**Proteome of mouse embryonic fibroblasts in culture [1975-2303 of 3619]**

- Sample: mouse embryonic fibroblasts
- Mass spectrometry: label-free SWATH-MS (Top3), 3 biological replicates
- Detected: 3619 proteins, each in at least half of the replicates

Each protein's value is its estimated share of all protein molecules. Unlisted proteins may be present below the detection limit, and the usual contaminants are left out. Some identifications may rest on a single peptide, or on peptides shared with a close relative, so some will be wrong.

| Rank | Gene name | Protein id | Protein name | Abundance (ppm) |
| --- | --- | --- | --- | --- |
| 1975 | Acss2 | Q9QXG4 | Acetyl-coenzyme A synthetase, cytoplasmic | 84 |
| 1976 | Sdf2l1 | Q9ESP1 | Stromal cell-derived factor 2-like protein 1 | 84 |
| 1977 | Plbd2 | Q3TCN2 | Putative phospholipase B-like 2 | 84 |
| 1978 | Bccip | Q9CWI3 | BRCA2 and CDKN1A-interacting protein | 84 |
| 1979 | Strn3 | Q9ERG2 | Striatin-3 | 84 |
| 1980 | Mesd | Q9ERE7 | LRP chaperone MESD | 83 |
| 1981 | Rdh11 | Q9QYF1 | Retinol dehydrogenase 11 | 83 |
| 1982 | Casp1 | P29452 | Caspase-1 | 83 |
| 1983 | Serpinc1 | P32261 | Antithrombin-III | 83 |
| 1984 | Ccdc47 | Q9D024 | PAT complex subunit CCDC47 | 83 |
| 1985 | Pds5a | Q6A026 | Sister chromatid cohesion protein PDS5 homolog A | 83 |
| 1986 | Nubp2 | Q9R061 | Cytosolic Fe-S cluster assembly factor NUBP2 | 83 |
| 1987 | Pak1 | O88643 | Serine/threonine-protein kinase PAK 1 | 83 |
| 1988 | Ndufa7 | Q9Z1P6 | NADH dehydrogenase [ubiquinone] 1 alpha subcomplex subunit 7 | 83 |
| 1989 | Ndrg1 | Q62433 | Protein NDRG1 | 83 |
| 1990 | Tpd52 | Q62393 | Tumor protein D52 | 83 |
| 1991 | Misp | Q9D279 | Mitotic interactor and substrate of PLK1 | 83 |
| 1992 | Ppp6r3 | Q922D4 | Serine/threonine-protein phosphatase 6 regulatory subunit 3 | 83 |
| 1993 | Lclat1 | Q3UN02 | Lysocardiolipin acyltransferase 1 | 83 |
| 1994 | Ubqln4 | Q99NB8 | Ubiquilin-4 | 83 |
| 1995 | Ptpn1 | P35821 | Tyrosine-protein phosphatase non-receptor type 1 | 83 |
| 1996 | Pon3 | Q62087 | Serum paraoxonase/lactonase 3 | 83 |
| 1997 | Pnpt1 | Q8K1R3 | Polyribonucleotide nucleotidyltransferase 1, mitochondrial | 83 |
| 1998 | Pgap1 | Q3UUQ7 | GPI inositol-deacylase | 82 |
| 1999 | Mycbp | Q9EQS3 | c-Myc-binding protein | 82 |
| 2000 | Rb1cc1 | Q9ESK9 | RB1-inducible coiled-coil protein 1 | 82 |
| 2001 | Mrpl37 | Q921S7 | Large ribosomal subunit protein mL37 | 82 |
| 2002 | Ldhb | P16125 | L-lactate dehydrogenase B chain | 82 |
| 2003 | Slc16a1 | P53986 | Monocarboxylate transporter 1 | 82 |
| 2004 | Fabp4 | P04117 | Fatty acid-binding protein, adipocyte | 82 |
| 2005 | Aldh4a1 | Q8CHT0 | Delta-1-pyrroline-5-carboxylate dehydrogenase, mitochondrial | 82 |
| 2006 | Ap3d1 | O54774 | AP-3 complex subunit delta-1 | 82 |
| 2007 | Flot1 | O08917 | Flotillin-1 | 82 |
| 2008 | Eea1 | Q8BL66 | Early endosome antigen 1 | 82 |
| 2009 | Ca2 | P00920 | Carbonic anhydrase 2 | 82 |
| 2010 | Cpsf7 | Q8BTV2 | Cleavage and polyadenylation specificity factor subunit 7 | 81 |
| 2011 | Mep1b | Q61847 | Meprin A subunit beta | 81 |
| 2012 | Ptges2 | Q8BWM0 | Prostaglandin E synthase 2 | 81 |
| 2013 | Lamtor3 | O88653 | Ragulator complex protein LAMTOR3 | 81 |
| 2014 | Dhcr7 | O88455 | 7-dehydrocholesterol reductase | 81 |
| 2015 | Itga2 | Q62469 | Integrin alpha-2 | 81 |
| 2016 | Sord | Q64442 | Sorbitol dehydrogenase | 81 |
| 2017 | Oxsr1 | Q6P9R2 | Serine/threonine-protein kinase OSR1 | 81 |
| 2018 | Ptcd3 | Q14C51 | Small ribosomal subunit protein mS39 | 81 |
| 2019 | Slc34a2 | Q9DBP0 | Sodium-dependent phosphate transport protein 2B | 81 |
| 2020 | Col6a1 | Q04857 | Collagen alpha-1(VI) chain | 81 |
| 2021 | Golga2 | Q921M4 | Golgin subfamily A member 2 | 81 |
| 2022 | Casp8 | O89110 | Caspase-8 | 81 |
| 2023 | Hook3 | Q8BUK6 | Protein Hook homolog 3 | 81 |
| 2024 | Myo7b | Q99MZ6 | Unconventional myosin-VIIb | 80 |
| 2025 | Septin5 | Q9Z2Q6 | Septin-5 | 80 |
| 2026 | Tmem167a | Q9CR64 | Protein kish-A | 80 |
| 2027 | Mrpl58 | Q8R035 | Large ribosomal subunit protein mL62 | 80 |
| 2028 | Cul4b | A2A432 | Cullin-4B | 80 |
| 2029 | Cfl2 | P45591 | Cofilin-2 | 80 |
| 2030 | Mrps26 | Q80ZS3 | Small ribosomal subunit protein mS26 | 80 |
| 2031 | Acp6 | Q8BP40 | Lysophosphatidic acid phosphatase type 6 | 80 |
| 2032 | Gsdme | Q9Z2D3 | Gasdermin-E | 80 |
| 2033 | Ndufs8 | Q8K3J1 | NADH dehydrogenase [ubiquinone] iron-sulfur protein 8, mitochondrial | 80 |
| 2034 | Ndufa2 | Q9CQ75 | NADH dehydrogenase [ubiquinone] 1 alpha subcomplex subunit 2 | 80 |
| 2035 | Rbm10 | Q99KG3 | RNA-binding protein 10 | 80 |
| 2036 | Acss1 | Q99NB1 | Acetyl-coenzyme A synthetase 2-like, mitochondrial | 80 |
| 2037 | Ly75 | Q60767 | Lymphocyte antigen 75 | 80 |
| 2038 | Cul3 | Q9JLV5 | Cullin-3 | 79 |
| 2039 | Cenpv | Q9CXS4 | Centromere protein V | 79 |
| 2040 | Pccb | Q99MN9 | Propionyl-CoA carboxylase beta chain, mitochondrial | 79 |
| 2041 | Ssbp1 | Q9CYR0 | Single-stranded DNA-binding protein, mitochondrial | 79 |
| 2042 | Crot | Q9DC50 | Peroxisomal carnitine O-octanoyltransferase | 79 |
| 2043 | Gclc | P97494 | Glutamate--cysteine ligase catalytic subunit | 79 |
| 2044 | Gak | Q99KY4 | Cyclin-G-associated kinase | 79 |
| 2045 | Cggbp1 | Q8BHG9 | CGG triplet repeat-binding protein 1 | 79 |
| 2046 | Pdlim3 | O70209 | PDZ and LIM domain protein 3 | 79 |
| 2047 | Tmx2 | Q9D710 | Thioredoxin-related transmembrane protein 2 | 79 |
| 2048 | Cask | O70589 | Peripheral plasma membrane protein CASK | 79 |
| 2049 | Fam114a2 | Q8VE88 | Protein FAM114A2 | 79 |
| 2050 | Slc27a4 | Q91VE0 | Long-chain fatty acid transport protein 4 | 79 |
| 2051 | Exosc6 | Q8BTW3 | Exosome complex component MTR3 | 79 |
| 2052 | Mccc2 | Q3ULD5 | Methylcrotonoyl-CoA carboxylase beta chain, mitochondrial | 79 |
| 2053 | Nipsnap2 | O55126 | Protein NipSnap homolog 2 | 78 |
| 2054 | Lad1 | P57016 | Ladinin-1 | 78 |
| 2055 | Brk1 | Q91VR8 | Protein BRICK1 | 78 |
| 2056 | Ubl4a | P21126 | Ubiquitin-like protein 4A | 78 |
| 2057 | Shc1 | P98083 | SHC-transforming protein 1 | 78 |
| 2058 | Thoc2 | B1AZI6 | THO complex subunit 2 | 78 |
| 2059 | Eps8l2 | Q99K30 | Epidermal growth factor receptor kinase substrate 8-like protein 2 | 78 |
| 2060 | Ech1 | O35459 | Delta(3,5)-Delta(2,4)-dienoyl-CoA isomerase, mitochondrial | 78 |
| 2061 | Dynll1 | P63168 | Dynein light chain 1, cytoplasmic | 78 |
| 2062 | Atp6v1f | Q9D1K2 | V-type proton ATPase subunit F | 78 |
| 2063 | Ap3s1 | Q9DCR2 | AP-3 complex subunit sigma-1 | 78 |
| 2064 | Snap29 | Q9ERB0 | Synaptosomal-associated protein 29 | 78 |
| 2065 | Fhl2 | O70433 | Four and a half LIM domains protein 2 | 77 |
| 2066 | Pdhx | Q8BKZ9 | Pyruvate dehydrogenase protein X component, mitochondrial | 77 |
| 2067 | Pla2g4a | P47713 | Cytosolic phospholipase A2 | 77 |
| 2068 | Mavs | Q8VCF0 | Mitochondrial antiviral-signaling protein | 77 |
| 2069 | Mrpl39 | Q9JKF7 | Large ribosomal subunit protein mL39 | 77 |
| 2070 | Mcts1 | Q9DB27 | Malignant T-cell-amplified sequence 1 | 77 |
| 2071 | Acad8 | Q9D7B6 | Isobutyryl-CoA dehydrogenase, mitochondrial | 77 |
| 2072 | Postn | Q62009 | Periostin | 77 |
| 2073 | Prex1 | Q69ZK0 | Phosphatidylinositol 3,4,5-trisphosphate-dependent Rac exchanger 1 protein | 77 |
| 2074 | Atp6v1c1 | Q9Z1G3 | V-type proton ATPase subunit C 1 | 77 |
| 2075 | Rala | P63321 | Ras-related protein Ral-A | 77 |
| 2076 | Ubxn4 | Q8VCH8 | UBX domain-containing protein 4 | 77 |
| 2077 | Atp5if1 | O35143 | ATPase inhibitor, mitochondrial | 76 |
| 2078 | Col6a4 | A2AX52 | Collagen alpha-4(VI) chain | 76 |
| 2079 | Derl1 | Q99J56 | Derlin-1 | 76 |
| 2080 | Grb2 | Q60631 | Growth factor receptor-bound protein 2 | 76 |
| 2081 | Nip7 | Q9CXK8 | 60S ribosome subunit biogenesis protein NIP7 homolog | 76 |
| 2082 | Col6a2 | Q02788 | Collagen alpha-2(VI) chain | 76 |
| 2083 | Dcaf13 | Q6PAC3 | DDB1- and CUL4-associated factor 13 | 76 |
| 2084 | Pcyt2 | Q922E4 | Ethanolamine-phosphate cytidylyltransferase | 76 |
| 2085 | Ago2 | Q8CJG0 | Protein argonaute-2 | 76 |
| 2086 | Cdc123 | Q8CII2 | Translation initiation factor eIF2 assembly protein | 76 |
| 2087 | Aaas | P58742 | Aladin | 76 |
| 2088 | Slk | O54988 | STE20-like serine/threonine-protein kinase | 76 |
| 2089 | Col12a1 | Q60847 | Collagen alpha-1(XII) chain | 76 |
| 2090 | Rela | Q04207 | Transcription factor p65 | 76 |
| 2091 | Gna13 | P27601 | Guanine nucleotide-binding protein subunit alpha-13 | 76 |
| 2092 | Gpt | Q8QZR5 | Alanine aminotransferase 1 | 76 |
| 2093 | Ces2a | Q8QZR3 | Pyrethroid hydrolase Ces2a | 75 |
| 2094 | Coq9 | Q8K1Z0 | Ubiquinone biosynthesis protein COQ9, mitochondrial | 75 |
| 2095 | Nipsnap1 | O55125 | Protein NipSnap homolog 1 | 75 |
| 2096 | Sdhc | Q9CZB0 | Succinate dehydrogenase cytochrome b560 subunit, mitochondrial | 75 |
| 2097 | Cers6 | Q8C172 | Ceramide synthase 6 | 75 |
| 2098 | Acyp1 | P56376 | Acylphosphatase-1 | 75 |
| 2099 | Ubfd1 | Q78JW9 | Ubiquitin domain-containing protein UBFD1 | 75 |
| 2100 | Mrps9 | Q9D7N3 | Small ribosomal subunit protein uS9m | 75 |
| 2101 | Tmem214 | Q8BM55 | Transmembrane protein 214 | 75 |
| 2102 | Diaph1 | O08808 | Protein diaphanous homolog 1 | 75 |
| 2103 | Cpsf2 | O35218 | Cleavage and polyadenylation specificity factor subunit 2 | 75 |
| 2104 | Serpinb1a | Q9D154 | Leukocyte elastase inhibitor A | 75 |
| 2105 | Skic8 | Q9ERF3 | Superkiller complex protein 8 | 74 |
| 2106 | Ndufa11 | Q9D8B4 | NADH dehydrogenase [ubiquinone] 1 alpha subcomplex subunit 11 | 74 |
| 2107 | Gsta4 | P24472 | Glutathione S-transferase A4 | 74 |
| 2108 | Farp1 | F8VPU2 | FERM, ARHGEF and pleckstrin domain-containing protein 1 | 74 |
| 2109 | Gpx1 | P11352 | Glutathione peroxidase 1 | 74 |
| 2110 | Rpia | P47968 | Ribose-5-phosphate isomerase | 74 |
| 2111 | Mpi | Q924M7 | Mannose-6-phosphate isomerase | 74 |
| 2112 | Fbp2 | P70695 | Fructose-1,6-bisphosphatase isozyme 2 | 74 |
| 2113 | Mrpl40 | Q9Z2Q5 | Large ribosomal subunit protein mL40 | 74 |
| 2114 | Coro1a | O89053 | Coronin-1A | 74 |
| 2115 | Eif2b5 | Q8CHW4 | Translation initiation factor eIF2B subunit epsilon | 74 |
| 2116 | Aarsd1 | Q3THG9 | Alanyl-tRNA editing protein Aarsd1 | 73 |
| 2117 | Ublcp1 | Q8BGR9 | Ubiquitin-like domain-containing CTD phosphatase 1 | 73 |
| 2118 | Nufip2 | Q5F2E7 | FMR1-interacting protein NUFIP2 | 73 |
| 2119 | Dnajc10 | Q9DC23 | DnaJ homolog subfamily C member 10 | 73 |
| 2120 | Mrps7 | Q80X85 | Small ribosomal subunit protein uS7m | 73 |
| 2121 | Srp14 | P16254 | Signal recognition particle 14 kDa protein | 73 |
| 2122 | Ankfy1 | Q810B6 | Rabankyrin-5 | 73 |
| 2123 | Ptpn23 | Q6PB44 | Tyrosine-protein phosphatase non-receptor type 23 | 73 |
| 2124 | Cdc16 | Q8R349 | Cell division cycle protein 16 homolog | 73 |
| 2125 | Fbn1 | Q61554 | Fibrillin-1 | 73 |
| 2126 | Rbm47 | Q91WT8 | RNA-binding protein 47 | 73 |
| 2127 | Ppwd1 | Q8CEC6 | Peptidylprolyl isomerase domain and WD repeat-containing protein 1 | 73 |
| 2128 | Stxbp3 | Q60770 | Syntaxin-binding protein 3 | 73 |
| 2129 | Stau1 | Q9Z108 | Double-stranded RNA-binding protein Staufen homolog 1 | 73 |
| 2130 | Acadsb | Q9DBL1 | Short/branched chain specific acyl-CoA dehydrogenase, mitochondrial | 72 |
| 2131 | Luc7l | Q9CYI4 | Putative RNA-binding protein Luc7-like 1 | 72 |
| 2132 | Gstm5 | P48774 | Glutathione S-transferase Mu 5 | 72 |
| 2133 | Enoph1 | Q8BGB7 | Enolase-phosphatase E1 | 72 |
| 2134 | Dtymk | P97930 | Thymidylate kinase | 72 |
| 2135 | Glod5 | Q9D8I3 | Glyoxalase domain-containing protein 5 | 72 |
| 2136 | Echdc1 | Q9D9V3 | Ethylmalonyl-CoA decarboxylase | 71 |
| 2137 | Ppp5c | Q60676 | Serine/threonine-protein phosphatase 5 | 71 |
| 2138 | Copg2 | Q9QXK3 | Coatomer subunit gamma-2 | 71 |
| 2139 | Dhcr24 | Q8VCH6 | Delta(24)-sterol reductase | 71 |
| 2140 | Atp6v0a1 | Q9Z1G4 | V-type proton ATPase 116 kDa subunit a 1 | 71 |
| 2141 | Crip2 | Q9DCT8 | Cysteine-rich protein 2 | 71 |
| 2142 | Pycard | Q9EPB4 | Apoptosis-associated speck-like protein containing a CARD | 71 |
| 2143 | Rras2 | P62071 | Ras-related protein R-Ras2 | 71 |
| 2144 | Nt5c2 | Q3V1L4 | Cytosolic purine 5'-nucleotidase | 71 |
| 2145 | Dnajc11 | Q5U458 | DnaJ homolog subfamily C member 11 | 71 |
| 2146 | Cbx1 | P83917 | Chromobox protein homolog 1 | 71 |
| 2147 | Ndufb1 | P0DN34 | NADH dehydrogenase [ubiquinone] 1 beta subcomplex subunit 1 | 70 |
| 2148 | Myo1e | E9Q634 | Unconventional myosin-Ie | 70 |
| 2149 | Akr1c13 | Q8VC28 | Aldo-keto reductase family 1 member C13 | 70 |
| 2150 | Ppa2 | Q91VM9 | Inorganic pyrophosphatase 2, mitochondrial | 70 |
| 2151 | Dr1 | Q91WV0 | Protein Dr1 | 70 |
| 2152 | Hsd17b8 | P50171 | (3R)-3-hydroxyacyl-CoA dehydrogenase | 70 |
| 2153 | Anln | Q8K298 | Anillin | 70 |
| 2154 | Atl2 | Q6PA06 | Atlastin-2 | 70 |
| 2155 | Fabp2 | P55050 | Fatty acid-binding protein, intestinal | 70 |
| 2156 | Lcp1 | Q61233 | Plastin-2 | 70 |
| 2157 | Wbp11 | Q923D5 | WW domain-binding protein 11 | 70 |
| 2158 | Tor1aip2 | Q8BYU6 | Torsin-1A-interacting protein 2 | 70 |
| 2159 | Cd81 | P35762 | CD81 antigen | 70 |
| 2160 | Vwa5a | Q99KC8 | von Willebrand factor A domain-containing protein 5A | 69 |
| 2161 | Noc2l | Q9WV70 | Nucleolar complex protein 2 homolog | 69 |
| 2162 | Cab39 | Q06138 | Calcium-binding protein 39 | 69 |
| 2163 | Chga | P26339 | Chromogranin-A | 69 |
| 2164 | Mrpl4 | Q9DCU6 | Large ribosomal subunit protein uL4m | 69 |
| 2165 | Agpat2 | Q8K3K7 | 1-acyl-sn-glycerol-3-phosphate acyltransferase beta | 69 |
| 2166 | Cryzl1 | Q921W4 | Quinone oxidoreductase-like protein 1 | 69 |
| 2167 | Dera | Q91YP3 | Deoxyribose-phosphate aldolase | 69 |
| 2168 | Nqo1 | Q64669 | NAD(P)H dehydrogenase [quinone] 1 | 69 |
| 2169 | Tor1aip1 | Q921T2 | Torsin-1A-interacting protein 1 | 69 |
| 2170 | Dnttip2 | Q8R2M2 | Deoxynucleotidyltransferase terminal-interacting protein 2 | 69 |
| 2171 | Creld2 | Q9CYA0 | Protein disulfide isomerase Creld2 | 68 |
| 2172 | Luzp1 | Q8R4U7 | Leucine zipper protein 1 | 68 |
| 2173 | Ufm1 | P61961 | Ubiquitin-fold modifier 1 | 68 |
| 2174 | Fam98a | Q3TJZ6 | Protein FAM98A | 68 |
| 2175 | Kdsr | Q6GV12 | 3-ketodihydrosphingosine reductase | 68 |
| 2176 | Mylk | Q6PDN3 | Myosin light chain kinase, smooth muscle | 68 |
| 2177 | Slc6a19 | Q9D687 | Sodium-dependent neutral amino acid transporter B(0)AT1 | 68 |
| 2178 | Heatr3 | Q8BQM4 | HEAT repeat-containing protein 3 | 68 |
| 2179 | Mvd | Q99JF5 | Diphosphomevalonate decarboxylase | 68 |
| 2180 | Abcg2 | Q7TMS5 | Broad substrate specificity ATP-binding cassette transporter ABCG2 | 68 |
| 2181 | Ciapin1 | Q8WTY4 | Anamorsin | 68 |
| 2182 | Tgfbi | P82198 | Transforming growth factor-beta-induced protein ig-h3 | 68 |
| 2183 | Man2b1 | O09159 | Lysosomal alpha-mannosidase | 68 |
| 2184 | Uap1 | Q91YN5 | UDP-N-acetylhexosamine pyrophosphorylase | 68 |
| 2185 | Galnt7 | Q80VA0 | N-acetylgalactosaminyltransferase 7 | 68 |
| 2186 | Tram1 | Q91V04 | Translocating chain-associated membrane protein 1 | 68 |
| 2187 | Zc3h15 | Q3TIV5 | Zinc finger CCCH domain-containing protein 15 | 67 |
| 2188 | Fam3c | Q91VU0 | Protein FAM3C | 67 |
| 2189 | Fxn | O35943 | Frataxin, mitochondrial | 67 |
| 2190 | Yap1 | P46938 | Transcriptional coactivator YAP1 | 67 |
| 2191 | Acad11 | Q80XL6 | Acyl-CoA dehydrogenase family member 11 | 67 |
| 2192 | Chchd4 | Q8VEA4 | Mitochondrial intermembrane space import and assembly protein 40 | 67 |
| 2193 | Cept1 | Q8BGS7 | Choline/ethanolaminephosphotransferase 1 | 67 |
| 2194 | Scamp2 | Q9ERN0 | Secretory carrier-associated membrane protein 2 | 67 |
| 2195 | Dusp3 | Q9D7X3 | Dual specificity protein phosphatase 3 | 67 |
| 2196 | Slc1a5 | P51912 | Neutral amino acid transporter B(0) | 67 |
| 2197 | Nhlrc2 | Q8BZW8 | NHL repeat-containing protein 2 | 67 |
| 2198 | Amacr | O09174 | Alpha-methylacyl-CoA racemase | 67 |
| 2199 | Ptk7 | Q8BKG3 | Inactive tyrosine-protein kinase 7 | 67 |
| 2200 | Cryl1 | Q99KP3 | Lambda-crystallin homolog | 67 |
| 2201 | Jup | Q02257 | Junction plakoglobin | 66 |
| 2202 | Plbd1 | Q8VCI0 | Phospholipase B-like 1 | 66 |
| 2203 | Oga | Q9EQQ9 | Protein O-GlcNAcase | 66 |
| 2204 | Ass1 | P16460 | Argininosuccinate synthase | 66 |
| 2205 | Fhod1 | Q6P9Q4 | FH1/FH2 domain-containing protein 1 | 66 |
| 2206 | H3c1 | P68433 | Histone H3.1 | 66 |
| 2207 | Ndufa6 | Q9CQZ5 | NADH dehydrogenase [ubiquinone] 1 alpha subcomplex subunit 6 | 66 |
| 2208 | Tuba1c | P68373 | Tubulin alpha-1C chain | 66 |
| 2209 | Cnpy4 | Q8BQ47 | Protein canopy homolog 4 | 66 |
| 2210 | Pxdn | Q3UQ28 | Peroxidasin homolog | 66 |
| 2211 | Nup58 | Q8R332 | Nucleoporin p58/p45 | 66 |
| 2212 | Ncor1 | Q60974 | Nuclear receptor corepressor 1 | 66 |
| 2213 | Bche | Q03311 | Cholinesterase | 66 |
| 2214 | Cdk11b | P24788 | Cyclin-dependent kinase 11B | 65 |
| 2215 | Tst | P52196 | Thiosulfate sulfurtransferase | 65 |
| 2216 | Rab5a | Q9CQD1 | Ras-related protein Rab-5A | 65 |
| 2217 | Prg2 | Q61878 | Bone marrow proteoglycan | 65 |
| 2218 | Dbt | P53395 | Lipoamide acyltransferase component of branched-chain alpha-keto acid dehydrogenase complex, mitochondrial | 65 |
| 2219 | Xpo4 | Q9ESJ0 | Exportin-4 | 65 |
| 2220 | Kank2 | Q8BX02 | KN motif and ankyrin repeat domain-containing protein 2 | 65 |
| 2221 | Krr1 | Q8BGA5 | KRR1 small subunit processome component homolog | 65 |
| 2222 | Gpx2 | Q9JHC0 | Glutathione peroxidase 2 | 65 |
| 2223 | Polr2g | P62488 | DNA-directed RNA polymerase II subunit RPB7 | 65 |
| 2224 | Mrpl46 | Q9EQI8 | Large ribosomal subunit protein mL46 | 65 |
| 2225 | Cdhr5 | Q8VHF2 | Cadherin-related family member 5 | 65 |
| 2226 | Pafah2 | Q8VDG7 | Platelet-activating factor acetylhydrolase 2, cytoplasmic | 65 |
| 2227 | Arhgap17 | Q3UIA2 | Rho GTPase-activating protein 17 | 64 |
| 2228 | Hint2 | Q9D0S9 | Adenosine 5'-monophosphoramidase HINT2 | 64 |
| 2229 | Rpe | Q8VEE0 | Ribulose-phosphate 3-epimerase | 64 |
| 2230 | Pef1 | Q8BFY6 | Peflin | 64 |
| 2231 | Fbp1 | Q9QXD6 | Fructose-1,6-bisphosphatase 1 | 64 |
| 2232 | Mre11 | Q61216 | Double-strand break repair protein MRE11 | 64 |
| 2233 | Itgb4 | A2A863 | Integrin beta-4 | 64 |
| 2234 | Msra | Q9D6Y7 | Mitochondrial peptide methionine sulfoxide reductase | 64 |
| 2235 | Pof1b | Q8K4L4 | Protein POF1B | 64 |
| 2236 | Ube2a | Q9Z255 | Ubiquitin-conjugating enzyme E2 A | 64 |
| 2237 | Acsl1 | P41216 | Long-chain-fatty-acid--CoA ligase 1 | 64 |
| 2238 | Hsd17b11 | Q9EQ06 | Estradiol 17-beta-dehydrogenase 11 | 64 |
| 2239 | Nmral1 | Q8K2T1 | NmrA-like family domain-containing protein 1 | 64 |
| 2240 | Ndufb6 | Q3UIU2 | NADH dehydrogenase [ubiquinone] 1 beta subcomplex subunit 6 | 64 |
| 2241 | Vamp3 | P63024 | Vesicle-associated membrane protein 3 | 64 |
| 2242 | Kdm1a | Q6ZQ88 | Lysine-specific histone demethylase 1A | 64 |
| 2243 | Specc1 | Q5SXY1 | Cytospin-B | 64 |
| 2244 | Apoo | Q9DCZ4 | MICOS complex subunit Mic26 | 64 |
| 2245 | Gnpnat1 | Q9JK38 | Glucosamine 6-phosphate N-acetyltransferase | 64 |
| 2246 | Irf3 | P70671 | Interferon regulatory factor 3 | 64 |
| 2247 | H1-2 | P15864 | Histone H1.2 | 64 |
| 2248 | Mccc1 | Q99MR8 | Methylcrotonoyl-CoA carboxylase subunit alpha, mitochondrial | 63 |
| 2249 | Mrpl50 | Q8VDT9 | Large ribosomal subunit protein mL50 | 63 |
| 2250 | Dpy30 | Q99LT0 | Protein dpy-30 homolog | 63 |
| 2251 | Nek7 | Q9ES74 | Serine/threonine-protein kinase Nek7 | 63 |
| 2252 | Stag2 | O35638 | Cohesin subunit SA-2 | 63 |
| 2253 | Scrib | Q80U72 | Protein scribble homolog | 63 |
| 2254 | Dcun1d1 | Q9QZ73 | DCN1-like protein 1 | 63 |
| 2255 | Mrpl1 | Q99N96 | Large ribosomal subunit protein uL1m | 63 |
| 2256 | Snap23 | O09044 | Synaptosomal-associated protein 23 | 63 |
| 2257 | Arg2 | O08691 | Arginase-2, mitochondrial | 63 |
| 2258 | Ppp1r1b | Q60829 | Protein phosphatase 1 regulatory subunit 1B | 63 |
| 2259 | Cmas | Q99KK2 | N-acylneuraminate cytidylyltransferase | 63 |
| 2260 | Slc25a22 | Q9D6M3 | Mitochondrial glutamate carrier 1 | 63 |
| 2261 | Hibch | Q8QZS1 | 3-hydroxyisobutyryl-CoA hydrolase, mitochondrial | 63 |
| 2262 | Scyl1 | Q9EQC5 | N-terminal kinase-like protein | 63 |
| 2263 | Pcbd2 | Q9CZL5 | Pterin-4-alpha-carbinolamine dehydratase 2 | 63 |
| 2264 | Eif2b1 | Q99LC8 | Translation initiation factor eIF2B subunit alpha | 63 |
| 2265 | Arglu1 | Q3UL36 | Arginine and glutamate-rich protein 1 | 63 |
| 2266 | Mogat2 | Q80W94 | 2-acylglycerol O-acyltransferase 2 | 63 |
| 2267 | Nucb2 | P81117 | Nucleobindin-2 | 63 |
| 2268 | Adissp | Q9D1K7 | Adipose-secreted signaling protein | 63 |
| 2269 | Urod | P70697 | Uroporphyrinogen decarboxylase | 62 |
| 2270 | Ptgr3 | Q8BGC4 | Prostaglandin reductase-3 | 62 |
| 2271 | Tubal3 | Q3UX10 | Tubulin alpha chain-like 3 | 62 |
| 2272 | Ppp1cc | P63087 | Serine/threonine-protein phosphatase PP1-gamma catalytic subunit | 62 |
| 2273 | Lin7c | O88952 | Protein lin-7 homolog C | 62 |
| 2274 | Pea15 | Q62048 | Astrocytic phosphoprotein PEA-15 | 62 |
| 2275 | Apoa1 | Q00623 | Apolipoprotein A-I | 62 |
| 2276 | Nemf | Q8CCP0 | Ribosome quality control complex subunit NEMF | 62 |
| 2277 | Ilvbl | Q8BU33 | 2-hydroxyacyl-CoA lyase 2 | 62 |
| 2278 | Mcrip1 | Q3UGS4 | Mapk-regulated corepressor-interacting protein 1 | 62 |
| 2279 | Rpap3 | Q9D706 | RNA polymerase II-associated protein 3 | 62 |
| 2280 | Rab8a | P55258 | Ras-related protein Rab-8A | 62 |
| 2281 | Map7 | O88735 | Ensconsin | 62 |
| 2282 | Romo1 | P60603 | Reactive oxygen species modulator 1 | 62 |
| 2283 | Cbr3 | Q8K354 | Carbonyl reductase [NADPH] 3 | 62 |
| 2284 | Tf | Q921I1 | Serotransferrin | 62 |
| 2285 | Scin | Q60604 | Scinderin | 62 |
| 2286 | Vwa8 | Q8CC88 | von Willebrand factor A domain-containing protein 8 | 62 |
| 2287 | Tnc | Q80YX1 | Tenascin | 62 |
| 2288 | Sun2 | Q8BJS4 | SUN domain-containing protein 2 | 62 |
| 2289 | Pgam5 | Q8BX10 | Serine/threonine-protein phosphatase PGAM5, mitochondrial | 62 |
| 2290 | Prkci | Q62074 | Protein kinase C iota type | 62 |
| 2291 | Lactb2 | Q99KR3 | Endoribonuclease LACTB2 | 62 |
| 2292 | Imp3 | Q921Y2 | U3 small nucleolar ribonucleoprotein protein IMP3 | 62 |
| 2293 | Cpd | O89001 | Carboxypeptidase D | 62 |
| 2294 | Rgn | Q64374 | Regucalcin | 61 |
| 2295 | Ptgr1 | Q91YR9 | Prostaglandin reductase 1 | 61 |
| 2296 | Guca2b | O09051 | Guanylate cyclase activator 2B | 61 |
| 2297 | Paf1 | Q8K2T8 | RNA polymerase II-associated factor 1 homolog | 61 |
| 2298 | Fbln5 | Q9WVH9 | Fibulin-5 | 61 |
| 2299 | Rad50 | P70388 | DNA repair protein RAD50 | 61 |
| 2300 | Commd3 | Q63829 | COMM domain-containing protein 3 | 61 |
| 2301 | Taco1 | Q8K0Z7 | Translational activator of cytochrome c oxidase 1 | 61 |
| 2302 | Stx5 | Q8K1E0 | Syntaxin-5 | 61 |
| 2303 | H6pd | Q8CFX1 | GDH/6PGL endoplasmic bifunctional protein | 61 |